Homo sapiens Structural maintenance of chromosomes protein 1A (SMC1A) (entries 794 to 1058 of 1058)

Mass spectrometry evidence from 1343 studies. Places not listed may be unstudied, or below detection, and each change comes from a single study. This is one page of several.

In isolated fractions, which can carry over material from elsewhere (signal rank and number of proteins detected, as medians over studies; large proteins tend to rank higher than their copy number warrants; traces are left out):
SEM cells, cell surface; #240 of 2400 (1 study)
kidney organoids, extracellular matrix; #300 of 3500 (1 study)
BV-173 cells, cell surface; #260 of 2500 (1 study)
PNT2 cells, membranes; #290 of 3000 (1 study)
HCT116 cells, nucleus; #290 of 3100 (4 studies, 190 to 920)
HEK293 cells, Sarkosyl-soluble fraction; #300 of 3300 (1 study)
naive pluripotent stem cells, chromatin; #400 of 5600 (1 study)
RPMI 8226 cells, cell surface; #290 of 2900 (2 studies, 180 to 390)
Huh7 cells, cytoplasm; #410 of 5700 (1 study)
BEAS-2B cells, nucleus; #330 of 3600 (1 study)
KOPN-8 cells, cell surface; #260 of 2100 (1 study)
T-47D cells, extracellular vesicles; #150 of 690 (1 study)
MDA-MB-231 cells, nucleus; #400 of 4600 (1 study)
HEK293 cells, polysome fractions 11-20; #280 of 2300 (1 study)
metastatic melanoma tissue, extracellular vesicles; #470 of 6000 (1 study)
fibroblasts, organelles; #490 of 6700 (1 study)
SUP-B15 cells, cell surface; #290 of 2300 (1 study)
lung cancer cell lines, culture medium; #390 of 4100 (1 study)
SU-DHL-5 cells, chromatin; #360 of 3400 (1 study)
foreskin fibroblasts, nucleus; #420 of 4500 (1 study)
cancer-associated fibroblasts, culture medium; #410 of 4100 (1 study)
SK-BR-3 cells, membranes; #320 of 2500 (1 study)
HEK293F cells, sucrose cushion pellet; #290 of 2000 (1 study)
TOM-1 cells, cell surface; #320 of 2300 (1 study)
AMO-1 cells, cell surface; #350 of 2600 (3 studies, 180 to 720)
BEL-1 cells, cell surface; #340 of 2300 (1 study)
HEK293 cells, nucleoplasm; #440 of 3700 (2 studies, 150 to 720)
MCF-7 cells, extracellular vesicles; #340 of 2100 (3 studies, 210 to 690)
HL-60 cells, SMA-resistant membranes; #280 of 1400 (1 study)
MCF7 cells, nucleus; #240 of 980 (1 study)
HEK293T cells, FUS droplets; #380 of 2400 (1 study)
HEK293T cells, lysosomes; #410 of 2700 (1 study)
brain microvessels, microvessels; #330 of 1600 (1 study)
fibroblasts, organelles (Homo sapiens with Murine respirovirus); #680 of 6700 (1 study)
H522 cells, culture medium; #300 of 1300 (1 study)
rhabdomyosarcoma cells, membranes; #560 of 4500 (1 study)
REH cells, cell surface; #400 of 2300 (1 study)
MIA PaCa-2 cells, culture medium; #440 of 2600 (1 study)
RS4;11 cells, cell surface; #440 of 2600 (1 study)
coronary artery endothelial cells, nucleus; #290 of 1200 (1 study)
kidney organoids, cellular fraction; #560 of 4100 (1 study)
KM12L4a cells, culture medium; #460 of 2700 (1 study)
cerebral cortex, microvessels; #690 of 6100 (1 study)
glioblastoma cells, culture medium; #430 of 2300 (1 study)
glioblastoma cells, mitochondria-associated membranes; #790 of 7500 (1 study)
EBV B lymphoblastoid cells, cell surface; #480 of 2700 (1 study)
MDA-MB-231 cells, culture medium; #510 of 2700 (1 study)
COLO 205 cells, extracellular vesicles; #450 of 2100 (1 study)
HEK293 cells, mitochondria; #820 of 6900 (3 studies, 750 to 1700)
HEK293 cells, polysome fractions 9-10; #530 of 2900 (1 study)
H1975 cells, culture medium; #340 of 1200 (1 study)
MIA PaCa-2 cells, membranes; #470 of 2300 (1 study)
iPSC-derived cortical neurons, insoluble fraction; #570 of 3200 (1 study)
KE-37 cells, centrosomes; #560 of 3000 (1 study)
HEK293 cells, nucleus; #360 of 1200 (1 study)
fetal cortex cerebroids, soluble ECM fraction; #550 of 2800 (1 study)
engineered vascular tissue, ECM-enriched extract (guanidine); #930 of 7800 (1 study)
HNSCC cell lines, culture medium; #580 of 3000 (1 study)
16HBE14o- cells, microvesicles; #660 of 3800 (1 study)
iPSC-derived motor neurons, synaptosomes; #620 of 3300 (1 study)
MDS-L cells, nucleus; #530 of 2400 (1 study)
SW480 cells, extracellular vesicles; #490 of 2000 (1 study)
COLO 205 cells, culture medium; #520 of 2200 (1 study)
MDA-MB-468 cells, culture medium; #550 of 2400 (1 study)
LAPC-4 cells, extracellular vesicles; #850 of 5600 (1 study)
iPSC-derived cardiac fibroblast matrix, decellularized extracellular matrix; #870 of 5700 (1 study)
colorectal cancer organoids, culture medium; #740 of 3700 (1 study)
brain microvascular endothelial cells, extracellular vesicles; #680 of 2900 (1 study)
fetal cortex cerebroids, cellular CHAPS-soluble fraction; #670 of 2700 (1 study)
PC-3 cells, membranes; #880 of 4600 (1 study)
HD-MB03 cells, nucleus; #610 of 2200 (1 study)
SW480 cells, culture medium; #640 of 2200 (1 study)
pancreatic ductal adenocarcinoma cells, secretome; #810 of 3100 (1 study)
U2OS cells, microtubule-enriched residue; #780 of 2800 (1 study)
HEK293F cells, microsomes; #920 of 3500 (1 study)
Jurkat cells, extracellular vesicles; #990 of 4100 (2 studies, 940 to 1000)
PC-3 cells, extracellular vesicles; #960 of 3600 (1 study)
BLaER1 cells, chromatin; #1100 of 4800 (1 study)
NCCIT cells, membranes; #970 of 3400 (1 study)
LNCaP cells, extracellular vesicles; #1100 of 3800 (1 study)
retina, RIPA buffer extract; #1200 of 4600 (1 study)
IMR-90 cells, insoluble fraction; #1800 of 7300 (1 study)

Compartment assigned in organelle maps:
chromatin; U2OS cells, THP-1 cells, CFBE41o- cells, A549 cells
nucleus; U2OS cells, NCI-H1568 cells, NCI-H1975 cells, NCI-H2009 cells, NCI-H727 cells, HEK293 cells, SGBS adipocytes, SGBS preadipocytes, iNeurons, HCT116 cells

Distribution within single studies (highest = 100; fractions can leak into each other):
MDA-MB-453 cells 100, SUM185PE cells 87, HCC1599 cells 77, HCC1937 cells 74, down to HCC2157 cells 37
Kupffer cells 100, liver sinusoidal endothelial cells 20, hepatocytes 15, hepatic stellate cells 9
embryoid bodies 100, induced pluripotent stem cells 77, foreskin fibroblasts 50
embryoid bodies 100, embryonic stem cells 91, foreskin fibroblasts 57
SEM cells cell surface 100, BV-173 cells cell surface 82, KOPN-8 cells cell surface 79, SUP-B15 cells cell surface 76, down to EBV B lymphoblastoid cells cell surface 39
Kasumi-1 cells 100, RS4;11 cells 99, ME-1 cells 92, NB4 cells 90, down to SIG-M5 cells 35
RPMI-7951 cells 100, SK-MEL-1 cells 94, SH-4 cells 77, A375 cells 67, down to SK-MEL-3 cells 43
PNT2 cells membranes 100, SK-BR-3 cells membranes 86, Caco-2 cells membranes 34
induced pluripotent stem cells 100, HUVEC 17, iPSC-derived endothelial cells 15
stromal vascular fraction 100, white adipose tissue 52, adipocytes 24
Panc 10.05 cells 100, HPAC cells 79, AsPC-1 cells 75, PANC-1 cells 61, down to MIA PaCa-2 cells 48
fractions of neural stem cells: nucleus 100, whole 26, cytosol 19
T47D cells mitochondria 100, MDA-MB-231 cells mitochondria 35, MCF-12F cells mitochondria 9
fractions of HEK293T cells: whole 100, microsomes 62, REEP5-positive ER membrane vesicles 40
fractions of HEK293T cells: whole 100, microsomes 47, SEC61b-positive ER membrane vesicles 41
fractions of MDA-MB-231 cells: small extracellular vesicles 100, blebbisomes 52, large extracellular vesicles 40, motile vesicles 28

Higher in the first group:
PRDX6 knockdown vs control siRNA, both with 4 Gy ionizing radiation, in human A549 lung carcinoma cells: 2.3x (n=3)
ARDS vs healthy control, in sorted CD14++CD16- classical blood monocytes of adults: 1.7x (n=4)
3D culture vs 2D culture, in human C3A hepatocellular carcinoma cells: 1.7x (n=3)
active eosinophilic esophagitis vs controls without active disease, in esophageal biopsies from people: 1.7x (n=15)
GTPBP8 knockout vs wild type, in mitochondria isolated from human HEK293 cells: 1.6x (n=3)
HNF4A DNA-binding domain deletion vs wild type, at day 9, in hepatic progenitor cells (day 9 of differentiation) derived from human embryonic stem cells: 1.9x (n=4)
HNF4A SUMO consensus motif mutant (K365R, D367A) vs wild type, at day 9, in hepatic progenitor cells (day 9 of differentiation) derived from human embryonic stem cells: 1.6x (n=4)
FAM134A/B/C, TEX264 and CCPG1 quintuple knockout vs wild type, in day-12 induced neurons derived from human H9 embryonic stem cells: 1.4x (n=3)
iPSC 201B7 vs parental dermal fibroblasts, in human induced pluripotent stem cells 201B7 vs human dermal fibroblasts HDF1388 in culture: 2.9x (n=3)
JC polyomavirus infection (day 14) vs mock infection, in small extracellular vesicles from the supernatant of human iPSC-derived astrocytes: 9.2x (n=4)
JC polyomavirus infection (day 21) vs mock infection, in small extracellular vesicles from the supernatant of human iPSC-derived astrocytes: 27x (n=4)
JC polyomavirus infection (day 28) vs mock infection, in small extracellular vesicles from the supernatant of human iPSC-derived astrocytes: 33x (n=4)
hepatocellular carcinoma tumor vs adjacent non-tumor tissue, in liver tissue from patients with hepatocellular carcinoma: 1.9x (n=124)
hepatocellular carcinoma tumor vs adjacent non-tumorous liver, in immune cell-depleted cell pellets (tumor, hepatocyte and stromal cells) from liver tissue of patients with hepatocellular carcinoma: 1.8x (n=29)
large cell neuroendocrine carcinoma vs adenocarcinoma, in early-stage non-small cell lung cancer tumours: 1.4x (n=10)
MDA-MB-231 triple-negative breast cancer cells vs non-tumorigenic MCF-10A cells, in human MDA-MB-231 breast cancer cells vs human MCF-10A breast epithelial cells: 1.5x (n=9)
wild-type COX4I1 cDNA vs empty vector, in mitochondria isolated from COX4I1-knockout human MOLM-13 leukemia cells: 1.3x (n=3)
100 nM crenolanib vs DMSO control, in extracellular vesicles secreted by human MOLM-14 acute myeloid leukemia cells: 1.4x (n=3)
10 nM crenolanib plus 50 nM HPI-1 vs DMSO control, in extracellular vesicles secreted by human MOLM-14 acute myeloid leukemia cells: 1.4x (n=3)
pancreatoblastoma vs normal, in formalin-fixed paraffin-embedded pancreas tissue from people: 2.7x (n=9)
pancreatic ductal adenocarcinoma vs normal, in formalin-fixed paraffin-embedded pancreas tissue from people: 1.5x (n=9)
oxaliplatin vs untreated, both with OGT knockdown, in human SW620 colorectal cancer cells: 3.4x (n=3)
TNF plus cycloheximide (24 h) vs before treatment, in culture supernatant of human THP-1 cells: 3.2x (n=4)
TNF plus Smac mimetic plus IDN-6556 (7 h) vs untreated, in culture supernatant of human U937 cells: 2.1x (n=4)

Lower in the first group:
6 Gy irradiation (48 h) vs untreated, in PBRM1 knockout cells, in human 1BR3-hTERT immortalized fibroblasts: 1.5x (n=2)
bleomycin (60 ug/mL, 72 h) vs DMSO control, in human A549 lung adenocarcinoma cells: 1.8x (n=5)
EBV infection (4 days) vs uninfected, in primary B cells isolated from human peripheral blood and cultured: 1.4x (n=3)
EBV infection (7 days) vs uninfected, in primary B cells isolated from human peripheral blood and cultured: 1.4x (n=3)
EBV infection (14 days) vs uninfected, in primary B cells isolated from human peripheral blood and cultured: 1.4x (n=3)
EBV infection (28 days) vs uninfected, in primary B cells isolated from human peripheral blood and cultured: 1.4x (n=3)
day 70 vs day 0 of differentiation, in human cerebral organoids derived from stem cells: 1.3x (n=4)
day 120 vs day 0 of differentiation, in human cerebral organoids derived from stem cells: 1.4x (n=4)
neurons vs neural progenitor cells, in cortical neurons differentiated from human induced pluripotent stem cells vs neural progenitor cells differentiated from human induced pluripotent stem cells: 1.6x (n=6)
cortical organoids (BrainPhys medium) vs undifferentiated iPSCs, in 10-week cortical organoids differentiated from human induced pluripotent stem cells vs human induced pluripotent stem cells (UCLiOO017-A-1 line): 3.3x (n=3)
3D bioreactor vs 2D plate culture, exomeres, in conditioned medium of human DiFi colorectal cancer cells: 16x (n=3)
3D bioreactor vs 2D plate culture, supermeres, in conditioned medium of human DiFi colorectal cancer cells: 17x (n=3)
Barrett's esophagus vs normal esophagus, in esophageal biopsies from humans: 4.2x (n=5)
Httex1 72Q vs Httex1 16Q, in urea-soluble insoluble fraction of human HEK293 cells transfected with huntingtin exon 1 constructs: 1.7x (n=3)
cysteine-free medium vs complete medium (24 h), in human HEK293T cells: 2.4x (n=4)
LYSET knockout vs wild type, in lysosomes purified from human HEK293T cells: 2.8x (n=3)
day 12 of hepatogenic differentiation vs day 0 undifferentiated, in human induced pluripotent stem cells undergoing hepatogenic differentiation: 2.7x (n=4)
day 12 of HC3X differentiation vs day 0 undifferentiated, in human induced pluripotent stem cells undergoing hepatogenic differentiation: 2.7x (n=4)
day 20 of HC3X differentiation vs day 0 undifferentiated, in human induced pluripotent stem cells undergoing hepatogenic differentiation: 3.7x (n=4)
LYN knockout vs wild type, in secreted proteins in serum-free conditioned medium of human HS-5 bone marrow stromal cells: quantified only in LYN WT (n=3)
ionizing radiation-induced senescence vs proliferating cells, in human hTERT RPE-1 retinal pigment epithelial cells: 5.6x (n=4)
replicative senescent vs proliferative, in NP-40-insoluble fraction of human IMR90 lung fibroblasts: 1.7x (n=4)
replicative senescent vs proliferative, both ATP-supplemented, in NP-40-insoluble fraction of human IMR90 lung fibroblasts: 1.7x (n=4)
replicative senescent vs proliferative, in NP-40-soluble fraction of human IMR90 lung fibroblasts: 1.5x (n=4)
Inflachromene (5 days) vs untreated, in proliferative early-passage human IMR90 lung fibroblasts: 3.1x (n=3)
serum starvation (0.01% FBS, 1 day) vs complete medium, in proliferative early-passage human IMR90 lung fibroblasts: 1.8x (n=3)
replicative senescence vs proliferative cells, in human IMR90 lung fibroblasts: 1.6x (n=4)
induced hepatocytes vs iPSCs, both control, in induced hepatocytes differentiated from human iPSCs in culture vs human induced pluripotent stem cells: 1.8x (n=5)
Ngn2-induced neurons (18 days) vs hiPSCs, in human hiPSC-derived Ngn2-induced neurons vs human hiPSCs: 1.9x (n=2)
day 8 vs day 0 of neuronal differentiation, in H9 human embryonic stem cells differentiating into induced neurons by NGN2 induction: 1.9x (n=2)
day 10 vs day 0 of neuronal differentiation, in H9 human embryonic stem cells differentiating into induced neurons by NGN2 induction: 1.4x (n=2)
9 days of differentiation vs undifferentiated iPSCs, in human iPSC-derived NGN2-induced glial-free excitatory neurons (igNeurons) differentiated from iPSCs: 2.3x (n=3)
day 40 neurons vs undifferentiated iPSCs, in human iPSC-derived NGN2-induced glial-free excitatory neurons (igNeurons) differentiated from iPSCs: 3.1x (n=3)
day 7 of neuronal induction vs undifferentiated iPSCs, in human iPSC-derived cells carrying doxycycline-inducible NGN2, cultured feeder-free: 1.8x (n=3)
day 14 of neuronal induction vs undifferentiated iPSCs, in human iPSC-derived cells carrying doxycycline-inducible NGN2, cultured feeder-free: 1.7x (n=3)
day 60 vs day 5 of maturation, wild type, in human iPSC-derived cardiomyocytes: 2.4x (n=3)
day 60 vs day 5 of maturation, cTnC D65A mutant, in human iPSC-derived cardiomyocytes: 2.9x (n=3)
iPSC-derived endothelial cells (day 21) vs undifferentiated iPSCs, in human iPSC-derived endothelial cells vs human induced pluripotent stem cells: 5.2x (n=3)
day 17 of differentiation vs day 0, in human induced pluripotent stem cells differentiated into keratinocytes in culture: 1.6x (n=5)
day 14 of neuronal differentiation vs undifferentiated iPSCs, in human KOLF2.1J iPSCs differentiated into neurons in culture: 2.8x (n=5)
day 21 of neuronal differentiation vs undifferentiated iPSCs, in human KOLF2.1J iPSCs differentiated into neurons in culture: 2.2x (n=5)
day 28 of neuronal differentiation vs undifferentiated iPSCs, in human KOLF2.1J iPSCs differentiated into neurons in culture: 2.6x (n=5)
day 13 of differentiation vs day 0 iPSCs, in human Ff-I01 iPSCs differentiated into hepatocyte-like cells in 2D culture: 1.6x (n=3)
day 17 of differentiation vs day 0 iPSCs, in human Ff-I01 iPSCs differentiated into hepatocyte-like cells in 2D culture: 1.8x (n=2)
day 21 of differentiation vs day 0 iPSCs, in human Ff-I01 iPSCs differentiated into hepatocyte-like cells in 2D culture: 2.1x (n=3)
MYLIP knockdown vs non-targeting control, in lysosomes isolated by Lyso-IP from human K562 CRISPRi cells (total lysosomal extract): 1.5x (n=3)
ATP6V1E1 knockdown vs non-targeting control, in lysosomes isolated by Lyso-IP from human K562 CRISPRi cells (total lysosomal extract): 2.3x (n=3)
imatinib-resistant ImR vs parental K562, both drug-free, in human K562 chronic myeloid leukemia cells and their imatinib-resistant derivative ImR: 1.3x (n=4)
differentiation day 4 (96 h) vs proliferating myoblasts (day -1), in immortalized human KM155C25 skeletal muscle satellite cells: 1.3x (n=3)
lymphocyte-rich hepatocellular carcinoma vs adjacent normal tissue, in formalin-fixed paraffin-embedded liver tissue from patients with hepatocellular carcinoma: 2.3x (n=13)
severe alcohol-related hepatitis vs healthy liver, in RIPA-insoluble protein fraction of human liver tissue: 1.8x (n=11)
10 nM R1881 vs ethanol vehicle, in human LNCaP cells grown in charcoal-stripped serum medium: 1.7x (n=3)
day 15 of differentiation vs day 0, wild type, in human LUHMES cells differentiated towards neurons in culture: 1.6x (n=3)
fibrotic honeycomb airways vs non-fibrotic control airways, in airway cells laser-microdissected from human lung tissue sections: 1.8x (n=6)
M1 macrophages vs monocytes, in monocyte-derived myeloid cells from healthy human blood donors vs monocytes from healthy human blood donors: 3.1x (n=3)
M2 macrophages vs monocytes, in monocyte-derived myeloid cells from healthy human blood donors vs monocytes from healthy human blood donors: 3.5x (n=3)
palbociclib (7 days) vs DMSO, in serum-containing medium, in human MDA-MB-231 breast cancer cells: 2.8x (n=2)
palbociclib (7 days) vs DMSO, serum-free medium for the last 24 h, in human MDA-MB-231 breast cancer cells: 2.6x (n=3)
palbociclib (7 days) vs DMSO, in serum-free culture medium of human MDA-MB-231 breast cancer cells: 1.6x (n=3)
formalin-fixed paraffin-embedded vs fresh frozen preservation, in WHO grade I meningioma tumour tissue from patients: 2.8x (n=8)
doxycycline-induced EWSR1-FLI1 knockdown vs untreated, in human MHH-ES-1 Ewing sarcoma cells with doxycycline-inducible EWSR1-FLI1 shRNA: 2.9x (n=3)
PMA vs untreated, in human MO3.13 oligodendroglial cell line: 1.6x (n=3)
day 59 duct-like organoids vs day 13 pancreatic progenitors, in pancreatic cells differentiated in vitro from human embryonic stem cell line HUES8: 1.4x (n=3)
PC3 prostate cancer cells vs benign RWPE-1 cells, both in MEM, in human PC3 prostate cancer cells vs human RWPE-1 benign prostate epithelial cells: 1.6x (n=3)
day 18 vs day 0 of neuronal induction, 2D culture, in human ReNcell neural stem cells differentiated into neurons: 1.5x (n=2)
palbociclib 6 days vs 2 days, in human RPE1 cells arrested in G1 with palbociclib: 1.4x (n=3)
palbociclib alone (enlarged) vs palbociclib plus Torin1 for 6 days, in human RPE1 cells arrested in G1 with palbociclib: 1.4x (n=3)
FT671 vs DMSO, undifferentiated, in human SH-SY5Y neuroblastoma cells: 1.6x (n=3)
differentiation for 10 days vs undifferentiated, wild type, in human SH-SY5Y neuroblastoma cells: 2.5x (n=3)
PMA-differentiated M0 macrophages vs undifferentiated THP-1 monocytes, in PMA-differentiated human THP-1 macrophages vs human THP-1 cells: 1.7x (n=3)
aging vs control, in human WI-38 fibroblast cells: 2.7x

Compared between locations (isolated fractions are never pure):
primary adipocytes vs stromal vascular fraction, in Homo sapiens: 4.2x lower (n=7)
blood outgrowth endothelial cells vs umbilical vein endothelial cells, both untreated, in Homo sapiens: 1.8x lower (n=3)
immune-enriched vs tumor-enriched cellular neighborhood, in archival FFPE triple-negative breast cancer tissue, laser-microdissected cellular neighborhoods: 1.6x lower (n=4)
CAF secretome vs colorectal cancer cell secretome, in Homo sapiens culture medium: 1.4x lower (n=9)
cancer-associated fibroblasts vs cancer cell lines, in Homo sapiens: 1.7x lower (n=3)
nucleus vs cytosol, resting cells, in Homo sapiens CD4+ T cells: 8.2x higher (n=3)
isolated cerebral vessels vs bulk cortical tissue, in cortical brain tissue of healthy adult humans: 4.6x higher (n=4)
nucleus vs cytoplasm in mock-infected cells, in Homo sapiens cultured cells: 10x higher (n=4)
embryonic stem cells vs foreskin fibroblasts, in Homo sapiens: 3.2x higher (n=3)
fibroblasts vs iPSCs, in Homo sapiens: 1.5x lower (n=3)
foreskin fibroblasts vs H9 embryonic stem cells, in Homo sapiens: 1.6x lower (n=3)
foreskin fibroblasts vs HS980 embryonic stem cells, in Homo sapiens: 1.7x lower (n=3)
nuclear vs cytoplasmic fraction, mock-infected, in Homo sapiens foreskin fibroblasts: 17x higher (n=3)
immortalized HCMEC/D3 cells vs primary HBMVEC, in Homo sapiens: 1.6x higher (n=3)
nuclear fraction vs cytoplasmic fraction, in Homo sapiens HEK293F cells: 14x higher (n=4)
microsomes vs cell lysate, in human HEK293T cells expressing cleavable epitope-tagged REEP5: 1.6x lower (n=3)
microsomes vs cell lysate, in human HEK293T cells expressing cleavable epitope-tagged SEC61b: 2.4x lower (n=3)
HepG2 cells vs PH5CH hepatocytes, in Homo sapiens: 1.6x lower (n=3)
Huh-7 Lunet hepatoma cells vs HEK293 cells, in Homo sapiens: 5.1x lower (n=4)
HUVECs vs iPSCs, in Homo sapiens: 5x lower (n=3)
hiPS cells vs HEK293 cells, both carrying inducible KRAB-dCas9, in Homo sapiens: 1.6x lower (n=3)
neurites vs somata, wild-type ZNF804A, in Homo sapiens iPSC-derived cortical neurons: 2.3x lower (n=5)
CD44-negative GLAST-negative oligodendrocyte-like cells vs CD44-positive GLAST-positive astrocyte-like cells, in sorted cells of the IDH1-mutant astrocytoma-derived line LGG275 after growth factor withdrawal: 1.7x higher (n=3)
low-density vs normal-density neutrophils, both after surgery, in Homo sapiens: 1.8x higher (n=4)
MCF-7 vs HEK293 cells, in Homo sapiens: 1.5x lower (n=3)
MoVes vs small EVs, in extracellular vesicles from human MDA-MB-231 breast cancer cells: 3.3x lower (n=3)
nucleus vs whole cell input, in human neural stem cells: 3.5x higher (n=4)
nucleus vs cytosol, in human neural stem cells: 5x higher (n=4)
hSYN1::dTomato+ neurons vs SOX2::EGFP+ progenitors at day 60, in Homo sapiens: 1.4x lower (n=3)
hSYN1::dTomato+ neurons vs SOX2::EGFP+ progenitors at day 90, in Homo sapiens: 1.4x lower (n=3)
hSYN1::dTomato+ neurons vs SOX2::EGFP+ progenitors at day 120, in Homo sapiens: 1.3x lower (n=3)
stroma vs tumor epithelium, in Homo sapiens: 2.5x lower (n=15)
small extracellular vesicles vs cell lysate, in human SW480 colorectal cancer cells: quantified only in SW480 lysate (n=3)
small membrane-bound remnants vs cell lysate, in human SW620 colorectal cancer cells: quantified only in SW620 lysate (n=3)
whole adipose tissue vs stromal vascular fraction, in Homo sapiens: 1.8x lower (n=7)

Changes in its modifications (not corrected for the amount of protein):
K1222 ubiquitination (GlyGly-Lys) (Q14683): SARS-CoV-2 infection (24 h) vs mock, in human A549-ACE2 cells: 3.2x lower (n=4)
K561 ubiquitination (GlyGly-Lys) (Q14683): SARS-CoV-2 infection (24 h) vs mock, in human A549-ACE2 cells: 1.7x lower (n=4)
K648 ubiquitination (diGly remnant on lysine) (Q14683): CCNF knockout vs wild type, in human SH-SY5Y cells: 1.7x lower (n=4)
S358 phosphorylation (Q14683): CT45 siRNA vs control siRNA, carboplatin, in human 59M ovarian cancer cells: 2.3x higher (n=4)
S358 phosphorylation (Q14683): overnight delay vs direct processing, both snap-frozen, in mononuclear cells from acute myeloid leukemia patient blood, snap-frozen: quantified only in overnight, snap-frozen (n=2)
S358 phosphorylation (Q14683): cisplatin for 24 h vs untreated, V5 control cells, in human OVCAR5 ovarian cancer cells: quantified only in V5 cisplatin 24h (n=4)
S358 phosphorylation (Q14683): vvDD-IL2 vaccinia virus infection vs mock, in human PANC-1 pancreatic carcinoma cells: 1.6x higher (n=4)
S358 phosphorylation (Q14683): copanlisib (24 h) vs vehicle control (24 h), in human pancreatic ductal adenocarcinoma cells: 2.4x higher (n=3)
S358 phosphorylation (Q14683): copanlisib plus subasumstat (24 h) vs vehicle control (24 h), in human pancreatic ductal adenocarcinoma cells: 4.2x higher (n=3)
S358 phosphorylation (Q14683): ionizing irradiation vs untreated, urea lysis, in human U2OS osteosarcoma cells: 29x higher (n=3)
S358 and/or S360 phosphorylation (Q14683): monkeypox virus infection (24 h) vs mock, in human foreskin fibroblast HFF-1 cells: quantified only in MPXV 24 h (n=5)
S360 phosphorylation (Q14683): carboplatin vs untreated, control siRNA, in human 59M ovarian cancer cells: 2.9x higher (n=4)
S360 phosphorylation (Q14683): CT45 siRNA vs control siRNA, carboplatin, in human 59M ovarian cancer cells: 1.6x higher (n=4)
S360 phosphorylation (Q14683): MRTX1257 (72 h) vs DMSO, in human NCI-H358 lung cancer cells: 1.4x lower (n=4)
S360 phosphorylation (Q14683): overnight delay vs direct processing, both snap-frozen, in mononuclear cells from acute myeloid leukemia patient blood, snap-frozen: quantified only in overnight, snap-frozen (n=2)
S360 phosphorylation (Q14683): cisplatin for 24 h vs untreated, V5-CT45 cells, in human OVCAR5 ovarian cancer cells: 3.3x higher (n=4)
S360 phosphorylation (Q14683): vvDD-IL2 vaccinia virus infection vs mock, in human PANC-1 pancreatic carcinoma cells: 1.3x higher (n=4)
S360 phosphorylation (Q14683): DYRK1A(WT)-SFB overexpression vs parental, in human RPE-1 retinal pigment epithelial cells: 3.7x lower (n=4)
S360 phosphorylation (Q14683): kinase-dead DYRK1A(K188R)-SFB vs wild-type DYRK1A-SFB overexpression, in human RPE-1 retinal pigment epithelial cells: 4x higher (n=4)
S956 phosphorylation (Q14683): DYRK1A(WT)-SFB overexpression vs parental, in human RPE-1 retinal pigment epithelial cells: 2.2x lower (n=4)
S956 phosphorylation (Q14683): kinase-dead DYRK1A(K188R)-SFB vs wild-type DYRK1A-SFB overexpression, in human RPE-1 retinal pigment epithelial cells: 1.8x higher (n=4)
S957 phosphorylation (Q14683): monkeypox virus infection (24 h) vs mock, in human foreskin fibroblast HFF-1 cells: 4x higher (n=5)
S957 phosphorylation (Q14683): overnight delay vs direct processing, both snap-frozen, in mononuclear cells from acute myeloid leukemia patient blood, snap-frozen: 4x higher (n=2)
S957 phosphorylation (Q14683): cisplatin for 24 h vs untreated, V5 control cells, in human OVCAR5 ovarian cancer cells: 4.2x higher (n=4)
S957 phosphorylation (Q14683): cisplatin for 24 h vs untreated, V5-CT45 cells, in human OVCAR5 ovarian cancer cells: 2.5x higher (n=4)
S957 phosphorylation (Q14683): DYRK1B-SFB overexpression (doxycycline, 36 h) vs DYRK1B control line, in human RPE1 epithelial cells: 2.3x higher (n=2)
S957 phosphorylation (Q14683): DYRK1A(WT)-SFB overexpression vs parental, in human RPE-1 retinal pigment epithelial cells: 2.1x lower (n=4)
S957 phosphorylation (Q14683): kinase-dead DYRK1A(K188R)-SFB vs wild-type DYRK1A-SFB overexpression, in human RPE-1 retinal pigment epithelial cells: 1.7x higher (n=4)
S957 phosphorylation (Q14683): ionizing irradiation vs untreated, urea lysis, in human U2OS osteosarcoma cells: 18x higher (n=3)
S966 phosphorylation (Q14683): 10% serum (10 min) vs untreated, in human ML-1 cells: 6.6x lower (n=4)
S966 phosphorylation (Q14683): copanlisib plus subasumstat (24 h) vs vehicle control (24 h), in human pancreatic ductal adenocarcinoma cells: 1.5x higher (n=3)
S966 phosphorylation (Q14683): ionizing irradiation vs untreated, RNA-Bee lysis, in human U2OS osteosarcoma cells: 13x higher (n=3)
S970 phosphorylation (Q14683): DYRK1A(WT)-SFB overexpression vs parental, in human RPE-1 retinal pigment epithelial cells: 3.7x lower (n=4)
S970 phosphorylation (Q14683): kinase-dead DYRK1A(K188R)-SFB vs wild-type DYRK1A-SFB overexpression, in human RPE-1 retinal pigment epithelial cells: 4.8x higher (n=4)
T366 phosphorylation (Q14683): vvDD-IL2 vaccinia virus infection vs mock, in human PANC-1 pancreatic carcinoma cells: 2.2x higher (n=4)